## SFXN3 Sidoreflexin, Macaca fascicularis [A0A2K5V8S0]

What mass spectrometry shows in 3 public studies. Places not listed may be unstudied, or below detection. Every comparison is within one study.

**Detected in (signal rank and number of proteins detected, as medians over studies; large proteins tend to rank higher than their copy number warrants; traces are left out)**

liver — #440 of 4300 (1 study)
cerebral cortex — #860 of 5300 (1 study)
spinal cord — #1100 of 5200 (1 study)

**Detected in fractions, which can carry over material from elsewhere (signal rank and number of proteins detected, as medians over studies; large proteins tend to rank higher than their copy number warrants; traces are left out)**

cerebral cortex, synaptosomes — #710 of 7900 (1 study)